== Rrp12 Ribosomal RNA processing 12 in Rattus norvegicus ==

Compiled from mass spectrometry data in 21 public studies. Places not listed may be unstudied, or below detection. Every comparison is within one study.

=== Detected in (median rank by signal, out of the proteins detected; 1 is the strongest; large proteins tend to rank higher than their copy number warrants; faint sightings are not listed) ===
heart primordium  no. 580 of 7200 (1 study)
R28 cells  no. 520 of 4200 (1 study)
primitive heart tube  no. 870 of 7100 (1 study)
RCS cells  no. 710 of 3400 (1 study)
INS-1 cells  no. 1500 of 5000 (1 study)
astrocytes  no. 1200 of 3700 (1 study)
cultured neuronal cells  no. 1900 of 6300 (1 study)
INS-1E cells  no. 2100 of 6300 (2 studies, 1600 to 2600)
NR8383 cells  no. 2200 of 6000 (1 study)
oligodendrocyte precursor cells  no. 1700 of 3400 (1 study)
PC12 cells  no. 1800 of 3700 (2 studies, 1300 to 2400)
cardiomyocytes  no. 3200 of 5500 (1 study)
bone marrow mesenchymal stromal cells  no. 3700 of 7300 (1 study)
neurointermediate lobe of pituitary  no. 3800 of 7000 (1 study)
heart  no. 4700 of 6700 (1 study)

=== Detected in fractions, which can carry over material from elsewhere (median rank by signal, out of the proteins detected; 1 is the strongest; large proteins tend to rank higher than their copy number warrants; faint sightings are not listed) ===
L6 myoblasts, membranes  no. 500 of 6200 (1 study)
INS-1E cells, nucleus  no. 1100 of 9300 (1 study)
INS-1E cells, membranes  no. 1700 of 9300 (1 study)

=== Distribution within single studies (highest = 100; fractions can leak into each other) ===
fractions of INS-1E cells: nucleus 100, membranes 41, whole 23, cytoplasm 12

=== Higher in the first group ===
colonic epithelial cells isolated from male Wistar Munich rats | bile acid diet (1% w/w, 10 days) vs control diet | 1.3× (n=5)
rat INS-1E insulinoma cells | thapsigargin 200 nM (24 h) vs untreated | 2.2× (n=2)
neonatal rat ventricular myocytes in culture | Tbx18 transduction vs GFP transduction | 1.4× (n=5)

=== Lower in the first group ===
membrane-enriched fraction of rat L6 myoblast cell line differentiated into myotubes | 3 days of differentiation vs undifferentiated myoblasts | 1.3× (n=3)
membrane-enriched fraction of rat L6 myoblast cell line differentiated into myotubes | 7-day myotubes vs undifferentiated myoblasts | 1.6× (n=3)

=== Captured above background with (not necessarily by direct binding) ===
streptavidin pull-downs of biotinylated proteins from neonatal rat ventricular cardiomyocytes expressing BioID2 | Cypher-BioID2 pull-down vs BioID2 alone | 2.4× (n=3)

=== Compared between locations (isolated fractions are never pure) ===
Rattus norvegicus INS-1E cells | cytoplasm vs total lysate | 2.6× lower (n=3)
Rattus norvegicus INS-1E cells | nucleus vs total lysate | 4× higher (n=3)